Bordetella pertussis BP1849, Uncharacterized protein

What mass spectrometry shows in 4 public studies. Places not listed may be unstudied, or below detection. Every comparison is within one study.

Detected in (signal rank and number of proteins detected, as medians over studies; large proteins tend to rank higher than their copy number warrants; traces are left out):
cultured cells	no. 430 of 1500 (3 studies, 170 to 530)

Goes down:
hfq deletion vs wild type, both in iron-replete medium [Bordetella pertussis Tohama I cultured in Steiner-Scholte medium]: quantified only in WT iron-replete (n=4)
hfq deletion vs wild type, both in iron-depleted medium [Bordetella pertussis Tohama I cultured in Steiner-Scholte medium]: quantified only in WT iron-depleted (n=4)